PF3D7_1013500 (Phosphoinositide phospholipase C) in Plasmodium falciparum

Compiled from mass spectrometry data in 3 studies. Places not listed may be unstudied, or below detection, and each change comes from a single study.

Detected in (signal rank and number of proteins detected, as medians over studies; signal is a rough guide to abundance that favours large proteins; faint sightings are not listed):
- cultured cells — no. 2400 of 3800 (2 studies, 1800 to 2900)
- gametocytes — no. 2700 of 4300 (1 study)
- asexual blood stage (Plasmodium falciparum with Homo sapiens) — no. 3700 of 5900 (1 study)